Vibrio cholerae rpsL (Small ribosomal subunit protein uS12) [Q9KUZ9]

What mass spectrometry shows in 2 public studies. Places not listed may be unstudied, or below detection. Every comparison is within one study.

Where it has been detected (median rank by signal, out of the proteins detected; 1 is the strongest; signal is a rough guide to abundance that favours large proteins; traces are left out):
- cultured cells  rank 110 of 2200 (1 study)

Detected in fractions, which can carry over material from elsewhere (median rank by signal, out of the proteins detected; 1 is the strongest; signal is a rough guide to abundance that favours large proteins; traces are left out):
- cultured cells, membranes  rank 500 of 1700 (1 study)

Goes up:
- luxO and hapR double knockout vs luxO knockout [Vibrio cholerae cells]: 1.7× (n=4)

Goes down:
- rpoN knockout vs wild type [Vibrio cholerae cells]: 1.7× (n=4)
- luxO knockout vs wild type [Vibrio cholerae cells]: 1.8× (n=4)